Title: Zymomonas mobilis ZMO0255 Type I secretion membrane fusion protein, HlyD family

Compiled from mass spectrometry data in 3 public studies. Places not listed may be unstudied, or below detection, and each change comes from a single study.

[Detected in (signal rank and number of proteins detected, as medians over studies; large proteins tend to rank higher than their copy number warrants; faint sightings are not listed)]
* cultured cells: #850 of 1600 (2 studies, 740 to 960)

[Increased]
* sucrose-adapted growth vs glucose growth — cell pellets of Zymomonas mobilis ZM4 expressing Caulobacter crescentus glycosyl hydrolase GH3 — 4.9× (n=3)

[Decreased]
* 25% hydrolysate vs minimal medium — Zymomonas mobilis ZM4 cultures grown anaerobically — 15× (n=3)
* 50% hydrolysate vs minimal medium — Zymomonas mobilis ZM4 cultures grown anaerobically — 13× (n=3)
* 100% hydrolysate vs minimal medium — Zymomonas mobilis ZM4 cultures grown anaerobically — 21× (n=3)